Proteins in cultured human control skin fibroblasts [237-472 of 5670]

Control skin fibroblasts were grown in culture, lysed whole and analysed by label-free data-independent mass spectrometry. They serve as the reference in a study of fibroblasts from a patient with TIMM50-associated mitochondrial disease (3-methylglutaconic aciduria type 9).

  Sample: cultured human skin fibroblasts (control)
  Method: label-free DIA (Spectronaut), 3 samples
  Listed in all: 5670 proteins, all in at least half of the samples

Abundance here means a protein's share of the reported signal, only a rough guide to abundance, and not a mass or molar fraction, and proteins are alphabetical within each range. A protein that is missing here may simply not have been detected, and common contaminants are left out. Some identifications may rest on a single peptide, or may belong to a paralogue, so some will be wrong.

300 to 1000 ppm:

  ACAA2
  ACAT1
  ACSL3
  ACTB
  ACTR1A
  ACTR2
  AHCY
  AKR1B1
  ANXA4
  ANXA6
  ANXA7
  AP2A1
  AP2A2
  ARHGAP1
  ARL1
  ARL6IP5
  ARL8B
  ARPC5
  ARPC5L
  ASPH
  ATL3
  ATP5MG
  ATP5PB
  ATP5PO
  ATP6V1B2
  ATXN2L
  BLVRA
  CAD
  CAPN2
  CAPNS1
  CAVIN2
  CAVIN3
  CCT3
  CCT8
  CD59
  CD81
  CNDP2
  COL1A2
  COLGALT1
  COMT
  COPA
  COPB1
  COPG1
  CORO1B
  COTL1
  COX4I1
  CPNE1
  CPNE3
  CRABP2
  CRYAB
  CSRP1
  CSTB
  CTSA
  CTSK
  DCTN2
  DDB1
  DDT
  DDX39B
  DDX6
  DECR1
  DHX29
  DHX9
  DPM1
  EEF1G
  EHD2
  EIF2S1
  EIF2S2
  EIF3B
  EIF3E
  EIF3G
  EIF4A2
  EIF5
  EIF6
  EPRS1
  ETHE1
  FABP3
  FDPS
  FKBP3
  FLNC
  FTH1
  GANAB
  GBA1
  GBE1
  GDI1
  GET3
  GFPT1
  GOT2
  GPX8
  H2AC21
  H3-7
  HADHA
  HADHB
  HEXB
  HINT1
  HIRA
  HNRNPH1
  HNRNPUL2
  HSD17B10
  HSD17B4
  HSPA2
  HSPA4
  IKBIP
  IMPDH2
  IPO7
  ITGA11
  KHSRP
  KIF5B
  LAP3
  LMNB2
  LRPPRC
  MACROH2A1
  MARCKS
  MGST1
  MRPL22
  MT-CO2
  MTCH2
  MTHFD1
  MYO1D
  NACA
  NANS
  NAPA
  NARS1
  NCSTN
  NES
  NME3
  NONO
  NPM1
  NUCB1
  P4HA2
  PAFAH1B2
  PCNA
  PDGFRB
  PDLIM1
  PDLIM4
  PFN2
  PGRMC1
  PHB1
  PHLDB2
  PLBD2
  PLD3
  PLEC
  PLPP3
  POTEI
  POTEJ
  PPA1
  PPP2R1A
  PRDX4
  PRDX5
  PRMT1
  PSMA2
  PSMA3
  PSMA4
  PSMA6
  PSMB3
  PSMB4
  PSMB6
  PSMC3
  PSMC6
  PSMD8
  PTGR1
  PTMA
  PTMS
  PTTG1IP
  PYGB
  RAB10
  RAB18
  RAB1A
  RAB31
  RAB5C
  RANBP1
  RCN1
  RHOA
  RHOC
  RNPEP
  RPL10
  RPL10A
  RPL13A
  RPL15
  RPL17
  RPL19
  RPL21
  RPL32
  RPL34
  RPS24
  RPS27A
  RPS28
  RRAS
  RSU1
  S100A10
  S100A6
  SBDS
  SEC22B
  SEC61A1
  SEC61B
  SEPTIN11
  SFXN3
  SH3BGRL
  SH3BGRL3
  SLC25A1
  SLC25A5
  SLC25A6
  SLC3A2
  SNRPB/SNRPN
  SNX9
  SPCS2
  SPECC1L
  SRPRB
  SRSF1
  SRSF7
  SSR4
  STAT1
  STOM
  TFG
  TFRC
  TGM2
  TMED10
  TMEM109
  TMEM119
  TMEM167A
  TMEM43
  TUBA1C
  TUBB2A
  TUBB3
  TUFM
  TWF2
  TXN
  TXNDC17
  TXNL1
  UGDH
  USP5
  VARS1
  VKORC1
  YARS1
  YBX1
  YWHAE
  YWHAH